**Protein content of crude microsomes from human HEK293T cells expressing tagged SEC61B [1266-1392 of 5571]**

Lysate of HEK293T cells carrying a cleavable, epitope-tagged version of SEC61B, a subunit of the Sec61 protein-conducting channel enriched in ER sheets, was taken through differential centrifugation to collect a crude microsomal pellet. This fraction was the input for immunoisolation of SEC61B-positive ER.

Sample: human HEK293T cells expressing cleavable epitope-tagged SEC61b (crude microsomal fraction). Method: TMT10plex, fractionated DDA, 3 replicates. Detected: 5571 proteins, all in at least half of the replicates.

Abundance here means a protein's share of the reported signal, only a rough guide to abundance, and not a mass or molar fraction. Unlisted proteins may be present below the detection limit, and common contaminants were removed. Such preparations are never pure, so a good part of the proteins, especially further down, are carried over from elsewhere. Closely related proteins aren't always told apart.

{"rank": 1266, "gene": "MSH6", "description": "DNA mismatch repair protein Msh6", "amount (ppm)": 120, "usual_location": "nucleus and chromosome"}
{"rank": 1267, "gene": "USP7", "description": "Ubiquitin carboxyl-terminal hydrolase 7", "amount (ppm)": 120, "usual_location": "nucleus and cytoplasm"}
{"rank": 1268, "gene": "PWP2", "description": "Periodic tryptophan protein 2 homolog", "amount (ppm)": 120, "usual_location": "nucleus and nucleolus"}
{"rank": 1269, "gene": "RPS6KA3", "description": "Ribosomal protein S6 kinase alpha-3", "amount (ppm)": 120, "usual_location": "nucleus and cytoplasm"}
{"rank": 1270, "gene": "FKBP14", "description": "Peptidyl-prolyl cis-trans isomerase FKBP14", "amount (ppm)": 120, "usual_location": "endoplasmic reticulum"}
{"rank": 1271, "gene": "IPO4", "description": "Importin-4", "amount (ppm)": 110, "usual_location": "cytoplasm and nucleus"}
{"rank": 1272, "gene": "LARP7", "description": "La-related protein 7", "amount (ppm)": 110, "usual_location": "nucleus and nucleoplasm"}
{"rank": 1273, "gene": "YIPF6", "description": "Protein YIPF6", "amount (ppm)": 110, "usual_location": "Golgi"}
{"rank": 1274, "gene": "CERS6", "description": "Ceramide synthase 6", "amount (ppm)": 110, "usual_location": "endoplasmic reticulum"}
{"rank": 1275, "gene": "AP3D1", "description": "AP-3 complex subunit delta-1", "amount (ppm)": 110, "usual_location": "cytoplasm and Golgi"}
{"rank": 1276, "gene": "DNM1L", "description": "Dynamin-1-like protein", "amount (ppm)": 110, "usual_location": "cytoplasm and cytosol"}
{"rank": 1277, "gene": "NOL11", "description": "Nucleolar protein 11", "amount (ppm)": 110, "usual_location": "nucleus and nucleolus"}
{"rank": 1278, "gene": "UPF3B", "description": "Regulator of nonsense transcripts 3B", "amount (ppm)": 110, "usual_location": "nucleus and cytoplasm"}
{"rank": 1279, "gene": "SNRPD3", "description": "Small nuclear ribonucleoprotein Sm D3", "amount (ppm)": 110, "usual_location": "cytoplasm and cytosol"}
{"rank": 1280, "gene": "HBS1L", "description": "HBS1-like protein", "amount (ppm)": 110, "usual_location": "cytoplasm"}
{"rank": 1281, "gene": "AHCYL2", "description": "Adenosylhomocysteinase 3", "amount (ppm)": 110, "usual_location": "cytoplasm and microsome"}
{"rank": 1282, "gene": "UBXN4", "description": "UBX domain-containing protein 4", "amount (ppm)": 110, "usual_location": "endoplasmic reticulum and nucleus"}
{"rank": 1283, "gene": "TCERG1", "description": "Transcription elongation regulator 1", "amount (ppm)": 110, "usual_location": "nucleus"}
{"rank": 1284, "gene": "BAG5", "description": "BAG family molecular chaperone regulator 5", "amount (ppm)": 110, "usual_location": ""}
{"rank": 1285, "gene": "POLR2H", "description": "DNA-directed RNA polymerases I, II, and III subunit RPABC3", "amount (ppm)": 110, "usual_location": "nucleus and nucleolus"}
{"rank": 1286, "gene": "SYMPK", "description": "Symplekin", "amount (ppm)": 110, "usual_location": "cytoplasm and cytoskeleton"}
{"rank": 1287, "gene": "ERGIC3", "description": "Endoplasmic reticulum-Golgi intermediate compartment protein 3", "amount (ppm)": 110, "usual_location": "endoplasmic reticulum and Golgi"}
{"rank": 1288, "gene": "DNA2", "description": "DNA replication ATP-dependent helicase/nuclease DNA2", "amount (ppm)": 110, "usual_location": "nucleus and mitochondrion"}
{"rank": 1289, "gene": "ENAH", "description": "Protein enabled homolog", "amount (ppm)": 110, "usual_location": "cytoplasm and cytoskeleton"}
{"rank": 1290, "gene": "KIF20B", "description": "Kinesin-like protein KIF20B", "amount (ppm)": 110, "usual_location": "nucleus and cytoplasm"}
{"rank": 1291, "gene": "PIGK", "description": "GPI-anchor transamidase", "amount (ppm)": 110, "usual_location": "endoplasmic reticulum"}
{"rank": 1292, "gene": "SDHB", "description": "Succinate dehydrogenase [ubiquinone] iron-sulfur subunit, mitochondrial", "amount (ppm)": 110, "usual_location": "mitochondrion"}
{"rank": 1293, "gene": "CCDC138", "description": "Coiled-coil domain-containing protein 138", "amount (ppm)": 110, "usual_location": ""}
{"rank": 1294, "gene": "NOC4L", "description": "Nucleolar complex protein 4 homolog", "amount (ppm)": 110, "usual_location": "nucleus and nucleolus"}
{"rank": 1295, "gene": "ABCC5", "description": "ATP-binding cassette sub-family C member 5", "amount (ppm)": 110, "usual_location": "basolateral cell membrane and Golgi"}
{"rank": 1296, "gene": "DNM2", "description": "Dynamin-2", "amount (ppm)": 110, "usual_location": "cytoplasm and cytoskeleton"}
{"rank": 1297, "gene": "UBE2M", "description": "NEDD8-conjugating enzyme Ubc12", "amount (ppm)": 110, "usual_location": ""}
{"rank": 1298, "gene": "ATP5PO", "description": "ATP synthase peripheral stalk subunit OSCP, mitochondrial", "amount (ppm)": 110, "usual_location": "mitochondrion"}
{"rank": 1299, "gene": "STX5", "description": "Syntaxin-5", "amount (ppm)": 110, "usual_location": "endoplasmic reticulum and Golgi"}
{"rank": 1300, "gene": "MAD1L1", "description": "Mitotic spindle assembly checkpoint protein MAD1", "amount (ppm)": 110, "usual_location": "nucleus and chromosome"}
{"rank": 1301, "gene": "EIF2S1", "description": "Eukaryotic translation initiation factor 2 subunit 1", "amount (ppm)": 110, "usual_location": "cytoplasm and stress granule"}
{"rank": 1302, "gene": "ACADM", "description": "Medium-chain specific acyl-CoA dehydrogenase, mitochondrial", "amount (ppm)": 110, "usual_location": "mitochondrion"}
{"rank": 1303, "gene": "IMP4", "description": "U3 small nucleolar ribonucleoprotein protein IMP4", "amount (ppm)": 110, "usual_location": "nucleus and nucleolus"}
{"rank": 1304, "gene": "SPECC1L", "description": "Cytospin-A", "amount (ppm)": 110, "usual_location": "cytoplasm and cytoskeleton"}
{"rank": 1305, "gene": "PAFAH1B1", "description": "Platelet-activating factor acetylhydrolase IB subunit beta", "amount (ppm)": 110, "usual_location": "cytoplasm and cytoskeleton"}
{"rank": 1306, "gene": "RAB30", "description": "Ras-related protein Rab-30", "amount (ppm)": 110, "usual_location": "membrane and Golgi"}
{"rank": 1307, "gene": "TMEM214", "description": "Transmembrane protein 214", "amount (ppm)": 110, "usual_location": "endoplasmic reticulum"}
{"rank": 1308, "gene": "PBRM1", "description": "Protein polybromo-1", "amount (ppm)": 110, "usual_location": "nucleus"}
{"rank": 1309, "gene": "BUB3", "description": "Mitotic checkpoint protein BUB3", "amount (ppm)": 110, "usual_location": "nucleus and chromosome"}
{"rank": 1310, "gene": "RNF20", "description": "E3 ubiquitin-protein ligase BRE1A", "amount (ppm)": 110, "usual_location": "nucleus"}
{"rank": 1311, "gene": "CLPB", "description": "Mitochondrial disaggregase", "amount (ppm)": 110, "usual_location": "mitochondrion"}
{"rank": 1312, "gene": "RPS12", "description": "Small ribosomal subunit protein eS12", "amount (ppm)": 110, "usual_location": "cytoplasm and nucleus"}
{"rank": 1313, "gene": "PECR", "description": "Peroxisomal trans-2-enoyl-CoA reductase", "amount (ppm)": 110, "usual_location": "peroxisome"}
{"rank": 1314, "gene": "DDX19A", "description": "ATP-dependent RNA helicase DDX19A", "amount (ppm)": 110, "usual_location": "cytoplasm and nucleus"}
{"rank": 1315, "gene": "NCAPD2", "description": "Condensin complex subunit 1", "amount (ppm)": 110, "usual_location": "nucleus and cytoplasm"}
{"rank": 1316, "gene": "RAB3C", "description": "Ras-related protein Rab-3C", "amount (ppm)": 110, "usual_location": "cell membrane"}
{"rank": 1317, "gene": "DPYSL2", "description": "Dihydropyrimidinase-related protein 2", "amount (ppm)": 110, "usual_location": "cytoplasm and cytosol"}
{"rank": 1318, "gene": "RBBP6", "description": "E3 ubiquitin-protein ligase RBBP6", "amount (ppm)": 110, "usual_location": "nucleus and nucleolus"}
{"rank": 1319, "gene": "SH3GLB1", "description": "Endophilin-B1", "amount (ppm)": 110, "usual_location": "cytoplasm and Golgi"}
{"rank": 1320, "gene": "CLPTM1L", "description": "Lipid scramblase CLPTM1L", "amount (ppm)": 110, "usual_location": "endoplasmic reticulum"}
{"rank": 1321, "gene": "HCCS", "description": "Holocytochrome c-type synthase", "amount (ppm)": 110, "usual_location": "mitochondrion and membrane"}
{"rank": 1322, "gene": "TENT4B", "description": "Terminal nucleotidyltransferase 4B", "amount (ppm)": 110, "usual_location": "nucleus and nucleolus"}
{"rank": 1323, "gene": "MOGS", "description": "Mannosyl-oligosaccharide glucosidase", "amount (ppm)": 110, "usual_location": "endoplasmic reticulum"}
{"rank": 1324, "gene": "POFUT2", "description": "GDP-fucose protein O-fucosyltransferase 2", "amount (ppm)": 110, "usual_location": "endoplasmic reticulum and Golgi"}
{"rank": 1325, "gene": "PRMT5", "description": "Protein arginine N-methyltransferase 5", "amount (ppm)": 110, "usual_location": "cytoplasm and nucleus"}
{"rank": 1326, "gene": "ETFB", "description": "Electron transfer flavoprotein subunit beta", "amount (ppm)": 110, "usual_location": "mitochondrion"}
{"rank": 1327, "gene": "STX4", "description": "Syntaxin-4", "amount (ppm)": 110, "usual_location": "cell membrane and cell projection"}
{"rank": 1328, "gene": "POGLUT3", "description": "Protein O-glucosyltransferase 3", "amount (ppm)": 110, "usual_location": "endoplasmic reticulum"}
{"rank": 1329, "gene": "POLE", "description": "DNA polymerase epsilon catalytic subunit A", "amount (ppm)": 110, "usual_location": "nucleus"}
{"rank": 1330, "gene": "ESS2", "description": "Splicing factor ESS-2 homolog", "amount (ppm)": 110, "usual_location": "nucleus"}
{"rank": 1331, "gene": "SC5D", "description": "Lathosterol oxidase", "amount (ppm)": 110, "usual_location": "endoplasmic reticulum"}
{"rank": 1332, "gene": "LETM1", "description": "Mitochondrial proton/calcium exchanger protein", "amount (ppm)": 110, "usual_location": "mitochondrion"}
{"rank": 1333, "gene": "FSCN1", "description": "Fascin", "amount (ppm)": 110, "usual_location": "cytoplasm and cytosol"}
{"rank": 1334, "gene": "MACROH2A1", "description": "Core histone macro-H2A.1", "amount (ppm)": 110, "usual_location": "nucleus and chromosome"}
{"rank": 1335, "gene": "KLC1", "description": "Kinesin light chain 1", "amount (ppm)": 110, "usual_location": "cell projection and growth cone"}
{"rank": 1336, "gene": "RAB3A", "description": "Ras-related protein Rab-3A", "amount (ppm)": 110, "usual_location": "cytoplasm and cytosol"}
{"rank": 1337, "gene": "MAP7D1", "description": "MAP7 domain-containing protein 1", "amount (ppm)": 110, "usual_location": "cytoplasm and cytoskeleton"}
{"rank": 1338, "gene": "FANCD2", "description": "Fanconi anemia group D2 protein", "amount (ppm)": 110, "usual_location": "nucleus"}
{"rank": 1339, "gene": "CLTB", "description": "Clathrin light chain B", "amount (ppm)": 110, "usual_location": "cytoplasmic vesicle membrane and membrane"}
{"rank": 1340, "gene": "AIFM1", "description": "Apoptosis-inducing factor 1, mitochondrial", "amount (ppm)": 110, "usual_location": "mitochondrion and cytoplasm"}
{"rank": 1341, "gene": "BAG2", "description": "BAG family molecular chaperone regulator 2", "amount (ppm)": 110, "usual_location": ""}
{"rank": 1342, "gene": "LLPH", "description": "Protein LLP homolog", "amount (ppm)": 110, "usual_location": "nucleus and nucleolus"}
{"rank": 1343, "gene": "NUP133", "description": "Nuclear pore complex protein Nup133", "amount (ppm)": 110, "usual_location": "nucleus and nuclear pore complex"}
{"rank": 1344, "gene": "SMARCC2", "description": "SWI/SNF complex subunit SMARCC2", "amount (ppm)": 110, "usual_location": "nucleus"}
{"rank": 1345, "gene": "PDHA1", "description": "Pyruvate dehydrogenase E1 component subunit alpha, somatic form, mitochondrial", "amount (ppm)": 110, "usual_location": "mitochondrion"}
{"rank": 1346, "gene": "SFXN1", "description": "Sideroflexin-1", "amount (ppm)": 110, "usual_location": "mitochondrion"}
{"rank": 1347, "gene": "PEX1", "description": "Peroxisomal ATPase PEX1", "amount (ppm)": 110, "usual_location": "cytoplasm and cytosol"}
{"rank": 1348, "gene": "GDI1", "description": "Rab GDP dissociation inhibitor alpha", "amount (ppm)": 110, "usual_location": "cytoplasm and Golgi"}
{"rank": 1349, "gene": "SEPTIN8", "description": "Septin-8", "amount (ppm)": 110, "usual_location": "cytoplasm and cytoskeleton"}
{"rank": 1350, "gene": "FLNC", "description": "Filamin-C", "amount (ppm)": 110, "usual_location": "cytoplasm and membrane"}
{"rank": 1351, "gene": "SGTA", "description": "Small glutamine-rich tetratricopeptide repeat-containing protein alpha", "amount (ppm)": 110, "usual_location": "cytoplasm and nucleus"}
{"rank": 1352, "gene": "PPM1G", "description": "Protein phosphatase 1G", "amount (ppm)": 110, "usual_location": "cytoplasm and membrane"}
{"rank": 1353, "gene": "NAP1L1", "description": "Nucleosome assembly protein 1-like 1", "amount (ppm)": 110, "usual_location": "nucleus and melanosome"}
{"rank": 1354, "gene": "FH", "description": "Fumarate hydratase, mitochondrial", "amount (ppm)": 110, "usual_location": "mitochondrion and cytoplasm"}
{"rank": 1355, "gene": "NLE1", "description": "Notchless protein homolog 1", "amount (ppm)": 110, "usual_location": "nucleus and nucleolus"}
{"rank": 1356, "gene": "TRMT112", "description": "Multifunctional methyltransferase subunit TRM112-like protein", "amount (ppm)": 110, "usual_location": "nucleus and nucleoplasm"}
{"rank": 1357, "gene": "HACD2", "description": "Very-long-chain (3R)-3-hydroxyacyl-CoA dehydratase 2", "amount (ppm)": 110, "usual_location": "endoplasmic reticulum"}
{"rank": 1358, "gene": "DHFR", "description": "Dihydrofolate reductase", "amount (ppm)": 110, "usual_location": "mitochondrion and cytoplasm"}
{"rank": 1359, "gene": "SUGP1", "description": "SURP and G-patch domain-containing protein 1", "amount (ppm)": 110, "usual_location": "nucleus"}
{"rank": 1360, "gene": "STX7", "description": "Syntaxin-7", "amount (ppm)": 110, "usual_location": "early endosome membrane"}
{"rank": 1361, "gene": "POLD1", "description": "DNA polymerase delta catalytic subunit", "amount (ppm)": 100, "usual_location": "nucleus"}
{"rank": 1362, "gene": "CBS", "description": "Cystathionine beta-synthase", "amount (ppm)": 100, "usual_location": "cytoplasm and nucleus"}
{"rank": 1363, "gene": "GLUD2", "description": "Glutamate dehydrogenase 2, mitochondrial", "amount (ppm)": 100, "usual_location": "mitochondrion"}
{"rank": 1364, "gene": "KIF4A", "description": "Chromosome-associated kinesin KIF4A", "amount (ppm)": 100, "usual_location": "nucleus and cytoplasm"}
{"rank": 1365, "gene": "SLC12A6", "description": "Solute carrier family 12 member 6", "amount (ppm)": 100, "usual_location": "cell membrane and basolateral cell membrane"}
{"rank": 1366, "gene": "DHX57", "description": "Putative ATP-dependent RNA helicase DHX57", "amount (ppm)": 100, "usual_location": ""}
{"rank": 1367, "gene": "CSTF3", "description": "Cleavage stimulation factor subunit 3", "amount (ppm)": 100, "usual_location": "nucleus"}
{"rank": 1368, "gene": "ACBD5", "description": "Acyl-CoA-binding domain-containing protein 5", "amount (ppm)": 100, "usual_location": "peroxisome"}
{"rank": 1369, "gene": "RNPEP", "description": "Aminopeptidase B", "amount (ppm)": 100, "usual_location": "secreted"}
{"rank": 1370, "gene": "MICAL3", "description": "[F-actin]-monooxygenase MICAL3", "amount (ppm)": 100, "usual_location": "cytoplasm and cell cortex"}
{"rank": 1371, "gene": "HERC1", "description": "Probable E3 ubiquitin-protein ligase HERC1", "amount (ppm)": 100, "usual_location": "membrane and cytoplasm"}
{"rank": 1372, "gene": "TMEM165", "description": "Putative divalent cation/proton antiporter TMEM165", "amount (ppm)": 100, "usual_location": "Golgi"}
{"rank": 1373, "gene": "DAP3", "description": "Small ribosomal subunit protein mS29", "amount (ppm)": 100, "usual_location": "mitochondrion"}
{"rank": 1374, "gene": "LARP4B", "description": "La-related protein 4B", "amount (ppm)": 100, "usual_location": "cytoplasm and cytosol"}
{"rank": 1375, "gene": "DNAJC1", "description": "DnaJ homolog subfamily C member 1", "amount (ppm)": 100, "usual_location": "endoplasmic reticulum and nucleus"}
{"rank": 1376, "gene": "CBX1", "description": "Chromobox protein homolog 1", "amount (ppm)": 100, "usual_location": "nucleus"}
{"rank": 1377, "gene": "DHCR7", "description": "7-dehydrocholesterol reductase", "amount (ppm)": 100, "usual_location": "endoplasmic reticulum"}
{"rank": 1378, "gene": "ACAD9", "description": "Complex I assembly factor ACAD9, mitochondrial", "amount (ppm)": 100, "usual_location": "mitochondrion"}
{"rank": 1379, "gene": "AP1M1", "description": "AP-1 complex subunit mu-1", "amount (ppm)": 100, "usual_location": "Golgi and cytoplasmic vesicle"}
{"rank": 1380, "gene": "HECTD4", "description": "Probable E3 ubiquitin-protein ligase HECTD4", "amount (ppm)": 100, "usual_location": "membrane"}
{"rank": 1381, "gene": "DHRS7", "description": "Dehydrogenase/reductase SDR family member 7", "amount (ppm)": 100, "usual_location": "endoplasmic reticulum"}
{"rank": 1382, "gene": "CS", "description": "Citrate synthase, mitochondrial", "amount (ppm)": 100, "usual_location": "mitochondrion"}
{"rank": 1383, "gene": "GALNT1", "description": "Polypeptide N-acetylgalactosaminyltransferase 1", "amount (ppm)": 100, "usual_location": "Golgi and secreted"}
{"rank": 1384, "gene": "URB1", "description": "Nucleolar pre-ribosomal-associated protein 1", "amount (ppm)": 100, "usual_location": "nucleus and nucleolus"}
{"rank": 1385, "gene": "EMC2", "description": "ER membrane protein complex subunit 2", "amount (ppm)": 100, "usual_location": "endoplasmic reticulum"}
{"rank": 1386, "gene": "TFG", "description": "Protein TFG", "amount (ppm)": 100, "usual_location": "endoplasmic reticulum"}
{"rank": 1387, "gene": "ARPC3", "description": "Actin-related protein 2/3 complex subunit 3", "amount (ppm)": 100, "usual_location": "cytoplasm and cytoskeleton"}
{"rank": 1388, "gene": "DDX19B", "description": "ATP-dependent RNA helicase DDX19B", "amount (ppm)": 100, "usual_location": "cytoplasm and nucleus"}
{"rank": 1389, "gene": "ILVBL", "description": "2-hydroxyacyl-CoA lyase 2", "amount (ppm)": 100, "usual_location": "endoplasmic reticulum"}
{"rank": 1390, "gene": "ERH", "description": "Enhancer of rudimentary homolog", "amount (ppm)": 100, "usual_location": "nucleus"}
{"rank": 1391, "gene": "PFAS", "description": "Phosphoribosylformylglycinamidine synthase", "amount (ppm)": 100, "usual_location": "cytoplasm"}
{"rank": 1392, "gene": "IPO7", "description": "Importin-7", "amount (ppm)": 100, "usual_location": "cytoplasm and nucleus"}